## Proteome of control mouse embryos at the 4-cell stage (1 to 516 of 1032)

Mouse pre-implantation embryos were collected at the 4-cell stage and their zona pellucida was removed with acidic Tyrode's solution. Each sample pooled many embryos and was profiled by label-free mass spectrometry. These are the control embryos from a study of knockout of Wdr74, a WD-repeat protein needed for ribosome biogenesis.

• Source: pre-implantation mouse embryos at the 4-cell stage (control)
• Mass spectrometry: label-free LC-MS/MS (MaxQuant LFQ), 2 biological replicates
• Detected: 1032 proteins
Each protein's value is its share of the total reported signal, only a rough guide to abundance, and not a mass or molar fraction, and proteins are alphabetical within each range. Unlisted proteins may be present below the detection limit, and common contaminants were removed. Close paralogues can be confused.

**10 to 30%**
• Ldhb (L-lactate dehydrogenase B chain)
• Padi6 (Inactive protein-arginine deiminase type-6)

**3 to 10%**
• Nlrp14 (NACHT, LRR and PYD domains-containing protein 14)
• Nlrp5 (NACHT, LRR and PYD domains-containing protein 5)
• Tle6 (Transducin-like enhancer protein 6)

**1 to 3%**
• Actg1 (Actin, cytoplasmic 2)
• Hsp90aa1 (Heat shock protein HSP 90-alpha)
• Hsp90b1 (Endoplasmin)
• Hspa8 (Heat shock cognate 71 kDa protein)
• Khdc3 (KH domain-containing protein 3)
• Pkm (Pyruvate kinase PKM)
• Pla2g4c (Cytosolic phospholipase A2 gamma)
• Tuba1c/Tuba1a/Tuba8 (Tubulin alpha-1C chain)
• Uchl1 (Ubiquitin carboxyl-terminal hydrolase isozyme L1)
• Uhrf1 (E3 ubiquitin-protein ligase UHRF1)

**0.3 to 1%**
• Akr1b1 (Aldo-keto reductase family 1 member B1)
• Aldh9a1 (4-trimethylaminobutyraldehyde dehydrogenase)
• Bpgm (Bisphosphoglycerate mutase)
• Cltc (Clathrin heavy chain 1)
• Cul1 (Cullin-1)
• Ddb1 (DNA damage-binding protein 1)
• Dnmt1 (DNA (cytosine-5)-methyltransferase 1)
• Eef1a1 (Elongation factor 1-alpha 1)
• G6pdx (Glucose-6-phosphate 1-dehydrogenase X)
• Gapdh (Glyceraldehyde-3-phosphate dehydrogenase)
• Hspa5 (Endoplasmic reticulum chaperone BiP)
• Hspd1 (60 kDa heat shock protein, mitochondrial)
• Nlrp4f (NACHT, LRR and PYD domains-containing protein 4F)
• Nlrp9b (NACHT, LRR and PYD domains-containing protein 9B)
• Npm2 (Nucleoplasmin-2)
• Ooep (Oocyte-expressed protein homolog)
• Pdia3 (Protein disulfide-isomerase A3)
• Pecr (Peroxisomal trans-2-enoyl-CoA reductase)
• Prdx1 (Peroxiredoxin-1)
• Rdx (Radixin)
• Rps27a/Uba52/Ubb/… (Ubiquitin-ribosomal protein eS31 fusion protein)
• Skp1 (S-phase kinase-associated protein 1)
• Tubb4b (Tubulin beta-4B chain)
• Uba1 (Ubiquitin-like modifier-activating enzyme 1)
• Ube2d3 (Ubiquitin-conjugating enzyme E2 D3)
• Ywhag (14-3-3 protein gamma)
• Ywhaz (14-3-3 protein zeta/delta)
• Zbed3 (Zinc finger BED domain-containing protein 3)

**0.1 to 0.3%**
• Acat1 (Acetyl-CoA acetyltransferase, mitochondrial)
• Actn4 (Alpha-actinin-4)
• Akr1a1 (Aldo-keto reductase family 1 member A1)
• Aldh2 (Aldehyde dehydrogenase, mitochondrial)
• Aldh7a1 (Alpha-aminoadipic semialdehyde dehydrogenase)
• Aldoa (Fructose-bisphosphate aldolase A)
• Anxa7 (Annexin A7)
• Apeh (Acylamino-acid-releasing enzyme)
• Atp5f1a (ATP synthase F(1) complex subunit alpha, mitochondrial)
• Atp5f1b (ATP synthase F(1) complex catalytic subunit beta, mitochondrial)
• Calr (Calreticulin)
• Cand1 (Cullin-associated NEDD8-dissociated protein 1)
• Cct8 (T-complex protein 1 subunit theta)
• Cfl1 (Cofilin-1)
• Ckb (Creatine kinase B-type)
• Cryl1 (Lambda-crystallin homolog)
• Dld (Dihydrolipoyl dehydrogenase, mitochondrial)
• Ecpas (Proteasome adapter and scaffold protein ECM29)
• Eea1 (Early endosome antigen 1)
• Eef2 (Elongation factor 2)
• Eif4a1 (Eukaryotic initiation factor 4A-I)
• Eno1 (Alpha-enolase)
• Gdi2 (Rab GDP dissociation inhibitor beta)
• Gdpd1 (Lysophospholipase D GDPD1)
• Gyg1 (Glycogenin-1)
• Hsp90ab1 (Heat shock protein HSP 90-beta)
• Hspa4 (Heat shock 70 kDa protein 4)
• Hspa9 (Stress-70 protein, mitochondrial)
• Hsph1 (Heat shock protein 105 kDa)
• Lcp1 (Plastin-2)
• Mdh2 (Malate dehydrogenase, mitochondrial)
• Mtmr14 (Phosphatidylinositol-3,5-bisphosphate 3-phosphatase MTMR14)
• Mvp (Major vault protein)
• Myh9 (Myosin-9)
• Nlrp4a (NACHT, LRR and PYD domains-containing protein 4A)
• Nlrp4b (NACHT, LRR and PYD domains-containing protein 4B)
• Nsf (Vesicle-fusing ATPase)
• Nudt5 (ADP-sugar pyrophosphatase)
• Oas1c (Inactive 2'-5' oligoadenylate synthetase 1C)
• Paox (Peroxisomal N(1)-acetyl-spermine/spermidine oxidase)
• Pdcd6ip (Programmed cell death 6-interacting protein)
• Pebp1 (Phosphatidylethanolamine-binding protein 1)
• Plaa (Phospholipase A-2-activating protein)
• Ppia (Peptidyl-prolyl cis-trans isomerase A)
• Prdx2 (Peroxiredoxin-2)
• Rufy1 (RUN and FYVE domain-containing protein 1)
• Sod1 (Superoxide dismutase [Cu-Zn])
• Spin1 (Spindlin-1)
• St13 (Hsc70-interacting protein)
• Stip1 (Stress-induced-phosphoprotein 1)
• Tubb2a (Tubulin beta-2A chain)
• Tubb2b (Tubulin beta-2B chain)
• Vcp (Transitional endoplasmic reticulum ATPase)
• Ywhae (14-3-3 protein epsilon)
• Ywhaq (14-3-3 protein theta)
• Zp2 (Zona pellucida sperm-binding protein 2)
• Zp3 (Zona pellucida sperm-binding protein 3)

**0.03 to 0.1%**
• Aass (Alpha-aminoadipic semialdehyde synthase, mitochondrial)
• Aco1 (Cytoplasmic aconitate hydratase)
• Acox3 (Peroxisomal acyl-coenzyme A oxidase 3)
• Adss2 (Adenylosuccinate synthetase isozyme 2)
• Afg3l2 (Mitochondrial inner membrane m-AAA protease component AFG3L2)
• Aifm1 (Apoptosis-inducing factor 1, mitochondrial)
• Anxa6 (Annexin A6)
• Ap1b1 (AP-1 complex subunit beta-1)
• Arg2 (Arginase-2, mitochondrial)
• Arhgdia (Rho GDP-dissociation inhibitor 1)
• Atp6v1a (V-type proton ATPase catalytic subunit A)
• Bcl2l10 (Bcl-2-like protein 10)
• Cct2 (T-complex protein 1 subunit beta)
• Cct3 (T-complex protein 1 subunit gamma)
• Cct4 (T-complex protein 1 subunit delta)
• Cct5 (T-complex protein 1 subunit epsilon)
• Cct6a (T-complex protein 1 subunit zeta)
• Cct7 (T-complex protein 1 subunit eta)
• Copa (Coatomer subunit alpha)
• Copb1 (Coatomer subunit beta)
• Copb2 (Coatomer subunit beta')
• Cops4 (COP9 signalosome complex subunit 4)
• Crym (Ketimine reductase mu-crystallin)
• Cs (Citrate synthase, mitochondrial)
• Ctps1 (CTP synthase 1)
• Cul4b (Cullin-4B)
• Ddx19a (ATP-dependent RNA helicase DDX19A)
• Dnaja2 (DnaJ homolog subfamily A member 2)
• Dnm1l (Dynamin-1-like protein)
• Dsp (Desmoplakin)
• Dstn (Destrin)
• Dync1h1 (Cytoplasmic dynein 1 heavy chain 1)
• Eef1d (Elongation factor 1-delta)
• Eef1g (Elongation factor 1-gamma)
• Ezhip (EZH inhibitory protein)
• Fbxw15 (F-box/WD repeat-containing protein 15)
• Fkbp4 (Peptidyl-prolyl cis-trans isomerase FKBP4)
• Flnb (Filamin-B)
• Gda (Guanine deaminase)
• Ggct (Gamma-glutamylcyclotransferase)
• Gmds (GDP-mannose 4,6 dehydratase)
• Gpi (Glucose-6-phosphate isomerase)
• Gps1 (COP9 signalosome complex subunit 1)
• Gsta4 (Glutathione S-transferase A4)
• Gstm5 (Glutathione S-transferase Mu 5)
• Hspe1 (10 kDa heat shock protein, mitochondrial)
• Idh3a (Isocitrate dehydrogenase [NAD] subunit alpha, mitochondrial)
• Immt (MICOS complex subunit Mic60)
• Impdh2 (Inosine-5'-monophosphate dehydrogenase 2)
• Ipo5 (Importin-5)
• Isyna1 (Inositol-3-phosphate synthase 1)
• Kbtbd8 (Kelch repeat and BTB domain-containing protein 8)
• Kpna2 (Importin subunit alpha-1)
• Kpnb1 (Importin subunit beta-1)
• Ldhc (L-lactate dehydrogenase C chain)
• Lonp1 (Lon protease homolog, mitochondrial)
• Lrrc47 (Leucine-rich repeat-containing protein 47)
• Mdh1 (Malate dehydrogenase, cytoplasmic)
• Miox (Inositol oxygenase)
• Mthfd1 (C-1-tetrahydrofolate synthase, cytoplasmic)
• Myh11 (Myosin-11)
• Nap1l4 (Nucleosome assembly protein 1-like 4)
• Nasp (Nuclear autoantigenic sperm protein)
• Nipsnap2 (Protein NipSnap homolog 2)
• Nlrp9a (NACHT, LRR and PYD domains-containing protein 9A)
• Nsfl1c (NSFL1 cofactor p47)
• Nudc (Nuclear migration protein nudC)
• Oas1d (Inactive 2'-5'-oligoadenylate synthase 1D)
• Ogdh (2-oxoglutarate dehydrogenase complex component E1)
• Otub1 (Ubiquitin thioesterase OTUB1)
• P4hb (Protein disulfide-isomerase)
• Pabpc1 (Polyadenylate-binding protein 1)
• Pafah1b1 (Platelet-activating factor acetylhydrolase IB subunit beta)
• Pdcd5 (Programmed cell death protein 5)
• Pdia4 (Protein disulfide-isomerase A4)
• Pdia6 (Protein disulfide-isomerase A6)
• Pfn1 (Profilin-1)
• Pgk1 (Phosphoglycerate kinase 1)
• Pgs1 (CDP-diacylglycerol--glycerol-3-phosphate 3-phosphatidyltransferase, mitochondrial)
• Phb1 (Prohibitin 1)
• Phb2 (Prohibitin-2)
• Pls1 (Plastin-1)
• Prdx5 (Peroxiredoxin-5, mitochondrial)
• Psmd5 (26S proteasome non-ATPase regulatory subunit 5)
• Rab11b/Rab11a (Ras-related protein Rab-11B)
• Rab14 (Ras-related protein Rab-14)
• Rab1b (Ras-related protein Rab-1B)
• Rab6a (Ras-related protein Rab-6A)
• Ran (GTP-binding nuclear protein Ran)
• Rars1 (Arginine--tRNA ligase, cytoplasmic)
• Rgn (Regucalcin)
• Sugt1 (Protein SGT1 homolog)
• Tacc3 (Transforming acidic coiled-coil-containing protein 3)
• Tbc1d15 (TBC1 domain family member 15)
• Tcp1 (T-complex protein 1 subunit alpha)
• Thop1 (Thimet oligopeptidase)
• Tkt (Transketolase)
• Tomm34 (Mitochondrial import receptor subunit TOM34)
• Tuba3a (Tubulin alpha-3 chain)
• Tubb6 (Tubulin beta-6 chain)
• Txnrd1 (Thioredoxin reductase 1, cytoplasmic)
• Uba6 (Ubiquitin-like modifier-activating enzyme 6)
• Ube2g1 (Ubiquitin-conjugating enzyme E2 G1)
• Ube2k (Ubiquitin-conjugating enzyme E2 K)
• Usp9x (Ubiquitin carboxyl-terminal hydrolase 9X)
• Vdac3 (Non-selective voltage-gated ion channel VDAC3)
• Wdr1 (WD repeat-containing protein 1)
• Ywhab (14-3-3 protein beta/alpha)
• Zp1 (Zona pellucida sperm-binding protein 1)

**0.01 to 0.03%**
• Aco2 (Aconitate hydratase, mitochondrial)
• Acp1 (Low molecular weight phosphotyrosine protein phosphatase)
• Acsl1 (Long-chain-fatty-acid--CoA ligase 1)
• Actr3 (Actin-related protein 3)
• Ada (Adenosine deaminase)
• Adh5 (Alcohol dehydrogenase class-3)
• Adk (Adenosine kinase)
• Ahcy (Adenosylhomocysteinase)
• Ahsa1 (Activator of 90 kDa heat shock protein ATPase homolog 1)
• Ak4 (Adenylate kinase 4, mitochondrial)
• Akap12 (A-kinase anchor protein 12)
• Akr1b8/Akr1b7 (Aldose reductase-related protein 2)
• Akr7a2 (Aflatoxin B1 aldehyde reductase member 2)
• Aldh4a1 (Delta-1-pyrroline-5-carboxylate dehydrogenase, mitochondrial)
• Alpg (Alkaline phosphatase, germ cell type)
• Apoo (MICOS complex subunit Mic26)
• Arcn1 (Coatomer subunit delta)
• Arf5 (ADP-ribosylation factor 5)
• Arpc4 (Actin-related protein 2/3 complex subunit 4)
• Atg16l1 (Autophagy-related protein 16-1)
• Atg5 (Autophagy protein 5)
• Atic (Bifunctional purine biosynthesis protein ATIC)
• Atp2a2 (Sarcoplasmic/endoplasmic reticulum calcium ATPase 2)
• Atp5f1c (ATP synthase F(1) complex subunit gamma, mitochondrial)
• Atp5po (ATP synthase peripheral stalk subunit OSCP, mitochondrial)
• Atp6v1b2 (V-type proton ATPase subunit B, brain isoform)
• Atp6v1g1 (V-type proton ATPase subunit G 1)
• Bub1b (Mitotic checkpoint serine/threonine-protein kinase BUB1 beta)
• Calm3/Calm2/Calm1/… (Calmodulin-3)
• Canx (Calnexin)
• Cap1 (Adenylyl cyclase-associated protein 1)
• Capza1 (F-actin-capping protein subunit alpha-1)
• Cbr1 (Carbonyl reductase [NADPH] 1)
• Ccdc157 (Coiled-coil domain-containing protein 157)
• Ccdc6 (Coiled-coil domain-containing protein 6)
• Cdk1 (Cyclin-dependent kinase 1)
• Cdv3 (Protein CDV3)
• Cfl2 (Cofilin-2)
• Chdh (Choline dehydrogenase, mitochondrial)
• Cisd1 (CDGSH iron-sulfur domain-containing protein 1)
• Ckap5 (Cytoskeleton-associated protein 5)
• Copg1 (Coatomer subunit gamma-1)
• Cops2 (COP9 signalosome complex subunit 2)
• Cops3 (COP9 signalosome complex subunit 3)
• Cops5 (COP9 signalosome complex subunit 5)
• Cops6 (COP9 signalosome complex subunit 6)
• Cops7a (COP9 signalosome complex subunit 7a)
• Coro1c (Coronin-1C)
• Cox4i1 (Cytochrome c oxidase subunit 4 isoform 1, mitochondrial)
• Cpt2 (Carnitine O-palmitoyltransferase 2, mitochondrial)
• Cse1l (Exportin-2)
• Cul3 (Cullin-3)
• Cycs (Cytochrome c, somatic)
• Daglb (Diacylglycerol lipase-beta)
• Dbi (Acyl-CoA-binding protein)
• Dcun1d1 (DCN1-like protein 1)
• Ddi2 (Protein DDI1 homolog 2)
• Ddost (Dolichyl-diphosphooligosaccharide--protein glycosyltransferase 48 kDa subunit)
• Ddx3x/D1Pas1 (ATP-dependent RNA helicase DDX3X)
• Diaph1 (Protein diaphanous homolog 1)
• Dlat (Dihydrolipoyllysine-residue acetyltransferase component of pyruvate dehydrogenase complex, mitochondrial)
• Dlst (Dihydrolipoyllysine-residue succinyltransferase component of 2-oxoglutarate dehydrogenase complex, mitochondrial)
• Dnaja1 (DnaJ homolog subfamily A member 1)
• Dnaja4 (DnaJ homolog subfamily A member 4)
• Dnajc7 (DnaJ homolog subfamily C member 7)
• Edc4 (Enhancer of mRNA-decapping protein 4)
• Eif2s1 (Eukaryotic translation initiation factor 2 subunit 1)
• Eif2s3x/Eif2s3y (Eukaryotic translation initiation factor 2 subunit 3, X-linked)
• Eif5a/Eif5a2 (Eukaryotic translation initiation factor 5A-1)
• Elob (Elongin-B)
• Eloc (Elongin-C)
• Eprs1 (Bifunctional glutamate/proline--tRNA ligase)
• Fabp5 (Fatty acid-binding protein 5)
• Fahd2a (Oxaloacetate tautomerase Fahd2a, mitochondrial)
• Fbp1 (Fructose-1,6-bisphosphatase 1)
• Fh (Fumarate hydratase, mitochondrial)
• Galm (Galactose mutarotase)
• Gars1 (Glycine--tRNA ligase)
• Gbe1 (1,4-alpha-glucan-branching enzyme)
• Glmn (Glomulin)
• Glrx (Glutaredoxin-1)
• Grhpr (Glyoxylate reductase/hydroxypyruvate reductase)
• Gys1 (Glycogen [starch] synthase, muscle)
• Hadha (Trifunctional enzyme subunit alpha, mitochondrial)
• Hars1 (Histidine--tRNA ligase, cytoplasmic)
• Hook1 (Protein Hook homolog 1)
• Hsd17b4 (Peroxisomal multifunctional enzyme type 2)
• Hspa4l (Heat shock 70 kDa protein 4L)
• Hyou1 (Hypoxia up-regulated protein 1)
• Iars1 (Isoleucine--tRNA ligase, cytoplasmic)
• Idh1 (Isocitrate dehydrogenase [NADP] cytoplasmic)
• Ifit1 (Antiviral innate immune response effector IFIT1)
• Ipo7 (Importin-7)
• Ipo8 (Importin-8)
• Itsn2 (Intersectin-2)
• Jup (Junction plakoglobin)
• Lamp1 (Lysosome-associated membrane glycoprotein 1)
• Map4 (Microtubule-associated protein 4)
• Marchf5 (E3 ubiquitin-protein ligase MARCHF5)
• Mat2b (Methionine adenosyltransferase 2 subunit beta)
• Me2 (NAD-dependent malic enzyme, mitochondrial)
• Mecr (Enoyl-[acyl-carrier-protein] reductase, mitochondrial)
• Mgst3 (Glutathione S-transferase 3, mitochondrial)
• Myl6 (Myosin light polypeptide 6)
• Naa50 (N-alpha-acetyltransferase 50)
• Naca (Nascent polypeptide-associated complex subunit alpha)
• Ncl (Nucleolin)
• Nexn (Nexilin)
• Nlrp4e (NACHT, LRR and PYD domains-containing protein 4E)
• Npepps (Puromycin-sensitive aminopeptidase)
• Oog1 (Oogenesin-1)
• Pa2g4 (Proliferation-associated protein 2G4)
• Pacsin2 (Protein kinase C and casein kinase substrate in neurons protein 2)
• Pank2 (Pantothenate kinase 2, mitochondrial)
• Park7 (Parkinson disease protein 7 homolog)
• Pc (Pyruvate carboxylase, mitochondrial)
• Pcbp1 (Poly(rC)-binding protein 1)
• Pcna (Proliferating cell nuclear antigen)
• Pdha1 (Pyruvate dehydrogenase E1 component subunit alpha, somatic form, mitochondrial)
• Pdhb (Pyruvate dehydrogenase E1 component subunit beta, mitochondrial)
• Pdzk1 (Na(+)/H(+) exchange regulatory cofactor NHE-RF3)
• Pfdn1 (Prefoldin subunit 1)
• Pgd (6-phosphogluconate dehydrogenase, decarboxylating)
• Pgm1 (Phosphoglucomutase-1)
• Pitrm1 (Presequence protease, mitochondrial)
• Ppa1 (Inorganic pyrophosphatase)
• Ppib (Peptidyl-prolyl cis-trans isomerase B)
• Ppp1ca (Serine/threonine-protein phosphatase PP1-alpha catalytic subunit)
• Ppp2r1a (Serine/threonine-protein phosphatase 2A 65 kDa regulatory subunit A alpha isoform)
• Prune1 (Exopolyphosphatase PRUNE1)
• Psma6 (Proteasome subunit alpha type-6)
• Psmb6 (Proteasome subunit beta type-6)
• Psmc2 (26S proteasome regulatory subunit 7)
• Psmd11 (26S proteasome non-ATPase regulatory subunit 11)
• Psmd2 (26S proteasome non-ATPase regulatory subunit 2)
• Psmd9 (26S proteasome non-ATPase regulatory subunit 9)
• Qars1 (Glutamine--tRNA ligase)
• Qdpr (Dihydropteridine reductase)
• Rab21 (Ras-related protein Rab-21)
• Rab2a/Rab2b (Ras-related protein Rab-2A)
• Rab3d (Ras-related protein Rab-3D)
• Rab3gap1 (Rab3 GTPase-activating protein catalytic subunit)
• Rab3gap2 (Rab3 GTPase-activating protein non-catalytic subunit)
• Rab7a (Ras-related protein Rab-7a)
• Rack1 (Small ribosomal subunit protein RACK1)
• Rad23b (UV excision repair protein RAD23 homolog B)
• Rbbp7 (Histone-binding protein RBBP7)
• Rbx1 (E3 ubiquitin-protein ligase RBX1)
• Rhot1 (Mitochondrial Rho GTPase 1)
• Rhpn2 (Rhophilin-2)
• Rnf114 (E3 ubiquitin-protein ligase RNF114)
• Rpl12 (Large ribosomal subunit protein uL11)
• Rplp0 (Large ribosomal subunit protein uL10)
• Rpn1 (Dolichyl-diphosphooligosaccharide--protein glycosyltransferase subunit 1)
• Rps3 (Small ribosomal subunit protein uS3)
• Rpsa (Small ribosomal subunit protein uS2)
• Ruvbl1 (RuvB-like 1)
• Sars1 (Serine--tRNA ligase, cytoplasmic)
• Sec31a (Protein transport protein Sec31A)
• Sh3bgrl3 (SH3 domain-binding glutamic acid-rich-like protein 3)
• Slc25a31 (ADP/ATP translocase 4)
• Slc25a5 (ADP/ATP translocase 2)
• Spr (Sepiapterin reductase)
• Srm (Spermidine synthase)
• Strn (Striatin)
• Sub1 (Activated RNA polymerase II transcriptional coactivator p15)
• Sypl1 (Synaptophysin-like protein 1)
• Tbca (Tubulin-specific chaperone A)
• Tnpo1 (Transportin-1)
• Tpi1 (Triosephosphate isomerase)
• Tpp2 (Tripeptidyl-peptidase 2)
• Trim28 (Transcription intermediary factor 1-beta)
• Trim43a (Tripartite motif-containing protein 43A)
• Ttc9c (Tetratricopeptide repeat protein 9C)
• Ttll12 (Tubulin--tyrosine ligase-like protein 12)
• Tuba4a (Tubulin alpha-4A chain)
• Tubb3 (Tubulin beta-3 chain)
• Tubb5 (Tubulin beta-5 chain)
• Tufm (Elongation factor Tu, mitochondrial)
• Txndc5 (Thioredoxin domain-containing protein 5)
• Ube2m (NEDD8-conjugating enzyme Ubc12)
• Ube2n (Ubiquitin-conjugating enzyme E2 N)
• Ubr4 (E3 ubiquitin-protein ligase UBR4)
• Uchl3/Uchl4 (Ubiquitin carboxyl-terminal hydrolase isozyme L3)
• Upp1 (Uridine phosphorylase 1)
• Uqcrc1 (Cytochrome b-c1 complex subunit 1, mitochondrial)
• Uqcrc2 (Cytochrome b-c1 complex subunit 2, mitochondrial)
• Uso1 (General vesicular transport factor p115)
• Usp15 (Ubiquitin carboxyl-terminal hydrolase 15)
• Usp5 (Ubiquitin carboxyl-terminal hydrolase 5)
• Vamp3/Vamp2 (Vesicle-associated membrane protein 3)
• Vapa (Vesicle-associated membrane protein-associated protein A)
• Vat1 (Synaptic vesicle membrane protein VAT-1 homolog)
• Vdac1 (Non-selective voltage-gated ion channel VDAC1)
• Vdac2 (Non-selective voltage-gated ion channel VDAC2)
• Vps35 (Vacuolar protein sorting-associated protein 35)
• Wdr5 (WD repeat-containing protein 5)
• Xpo1 (Exportin-1)
• Xpo7 (Exportin-7)
• Ywhah (14-3-3 protein eta)

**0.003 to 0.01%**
• Aars1 (Alanine--tRNA ligase, cytoplasmic)
• Acot8 (Acyl-coenzyme A thioesterase 8)
• Actn1 (Alpha-actinin-1)
• Actr2 (Actin-related protein 2)
• Adprh (ADP-ribosylhydrolase ARH1)
• Ak2 (Adenylate kinase 2, mitochondrial)
• Alad (Delta-aminolevulinic acid dehydratase)
• Aldh6a1 (Methylmalonate-semialdehyde/malonate-semialdehyde dehydrogenase [acylating], mitochondrial)
• Arl8b (ADP-ribosylation factor-like protein 8B)
• Arpc1b (Actin-related protein 2/3 complex subunit 1B)
• Aspscr1 (Tether containing UBX domain for GLUT4)
• Atl1 (Atlastin-1)
• Atp1a1 (Sodium/potassium-transporting ATPase subunit alpha-1)
• Atp2c1 (Calcium-transporting ATPase type 2C member 1)
• Atp5me (ATP synthase F(0) complex subunit e, mitochondrial)
• Atp6v0d1 (V-type proton ATPase subunit d 1)
• Chchd3 (MICOS complex subunit Mic19)
• Clta (Clathrin light chain A)
• Ddt (D-dopachrome decarboxylase)
• Ddx5 (Probable ATP-dependent RNA helicase DDX5)
• Ddx6 (Probable ATP-dependent RNA helicase DDX6)
• Dtx2 (Probable E3 ubiquitin-protein ligase DTX2)
• Echs1 (Enoyl-CoA hydratase, mitochondrial)
• Eif3l (Eukaryotic translation initiation factor 3 subunit L)
• Eif4a3 (Eukaryotic initiation factor 4A-III)
• Eif4e3 (Eukaryotic translation initiation factor 4E type 3)
• Fam151a (Protein FAM151A)
• Fkbp1a (Peptidyl-prolyl cis-trans isomerase FKBP1A)
• Gatd3 (Glutamine amidotransferase-like class 1 domain-containing protein 3, mitochondrial)
• Gcsh (Glycine cleavage system H protein, mitochondrial)
• Gk (Glycerol kinase)
• Glrx3 (Glutaredoxin-3)
• Glrx5 (Glutaredoxin-related protein 5, mitochondrial)
• Glud1 (Glutamate dehydrogenase 1, mitochondrial)
• Glul (Glutamine synthetase)
• Gmps (GMP synthase [glutamine-hydrolyzing])
• Gnpda2 (Glucosamine-6-phosphate deaminase 2)
• Gsr (Glutathione reductase, mitochondrial)
• Gstp1 (Glutathione S-transferase P 1)
• H2bc7/Hist1h2bp/H2bc3/… (Histone H2B type 1-F/J/L)
• Hint1 (Adenosine 5'-monophosphoramidase HINT1)
• Hnrnpa1 (Heterogeneous nuclear ribonucleoprotein A1)
• Hnrnpa2b1 (Heterogeneous nuclear ribonucleoproteins A2/B1)
• Hnrnpab (Heterogeneous nuclear ribonucleoprotein A/B)
• Hnrnpk (Heterogeneous nuclear ribonucleoprotein K)
• Igbp1 (Immunoglobulin-binding protein 1)
• Ipo9 (Importin-9)
• Map2k1 (Dual specificity mitogen-activated protein kinase kinase 1)
• Mat2a (S-adenosylmethionine synthase isoform type-2)
• Mif (Macrophage migration inhibitory factor)
• Mtpn (Myotrophin)
• Myl12b/Myl9 (Myosin regulatory light chain 12B)
• Nap1l1 (Nucleosome assembly protein 1-like 1)
• Nars1 (Asparagine--tRNA ligase, cytoplasmic)
• Nceh1 (Neutral cholesterol ester hydrolase 1)
• Nln (Neurolysin, mitochondrial)
• Nrdc (Nardilysin)
• Nub1 (NEDD8 ultimate buster 1)
• Nup85 (Nuclear pore complex protein Nup85)
• Opa1 (Dynamin-like GTPase OPA1, mitochondrial)
• Pafah1b3 (Platelet-activating factor acetylhydrolase IB subunit alpha1)
• Pdxk (Pyridoxal kinase)
• Pfdn2 (Prefoldin subunit 2)
• Pfkl (ATP-dependent 6-phosphofructokinase, liver type)
• Pfn2 (Profilin-2)
• Pgm2l1 (Glucose 1,6-bisphosphate synthase)
• Phgdh (D-3-phosphoglycerate dehydrogenase)
• Phpt1 (14 kDa phosphohistidine phosphatase)
• Ppp1r7 (Protein phosphatase 1 regulatory subunit 7)
• Ppp2ca (Serine/threonine-protein phosphatase 2A catalytic subunit alpha isoform)
• Ppp5c (Serine/threonine-protein phosphatase 5)
• Prdx3 (Thioredoxin-dependent peroxide reductase, mitochondrial)
• Psma3 (Proteasome subunit alpha type-3)
• Psma7 (Proteasome subunit alpha type-7)
• Psmb5 (Proteasome subunit beta type-5)
• Psmc1 (26S proteasome regulatory subunit 4)
• Psmd3 (26S proteasome non-ATPase regulatory subunit 3)
• Pycr3 (Pyrroline-5-carboxylate reductase 3)
• Rab5a (Ras-related protein Rab-5A)
• Rac1/Rac2 (Ras-related C3 botulinum toxin substrate 1)
• Ranbp1 (Ran-specific GTPase-activating protein)
• Rmdn3 (Regulator of microtubule dynamics protein 3)
• Rpl11 (Large ribosomal subunit protein uL5)
• Rps16 (Small ribosomal subunit protein uS9)
• Rragc/Rragd (Ras-related GTP-binding protein C)
• Ruvbl2 (RuvB-like 2)
• Scfd1 (Sec1 family domain-containing protein 1)
• Sdha (Succinate dehydrogenase [ubiquinone] flavoprotein subunit, mitochondrial)
• Sec22b (Vesicle-trafficking protein SEC22b)
• Set (Protein SET)
• Slc25a3 (Solute carrier family 25 member 3)
• Snx12 (Sorting nexin-12)
• Stat3 (Signal transducer and activator of transcription 3)
• Stx12 (Syntaxin-12)
• Supt16h (FACT complex subunit SPT16)
• Taldo1 (Transaldolase)
• Tbcd (Tubulin-specific chaperone D)
• Tfrc (Transferrin receptor protein 1)
• Tigar (Fructose-2,6-bisphosphatase TIGAR)
• Timm44 (Mitochondrial import inner membrane translocase subunit TIM44)
• Tpt1 (Translationally-controlled tumor protein)
• Txnl1 (Thioredoxin-like protein 1)
• Uba2 (SUMO-activating enzyme subunit 2)
• Ubqln1 (Ubiquilin-1)
• Usp7 (Ubiquitin carboxyl-terminal hydrolase 7)
• Vamp7 (Vesicle-associated membrane protein 7)
• Wdr82 (WD repeat-containing protein 82)

Maternally inherited proteins dominate this list. Padi6, Nlrp5, Tle6, Khdc3 and Ooep belong to the subcortical maternal complex that the oocyte builds up before fertilization, and Nlrp14, Uhrf1, Dnmt1 and Npm2 are also oocyte-derived stores. Lactate dehydrogenase B ranks at the very top, in line with the high LDH content of mouse oocytes and cleavage embryos.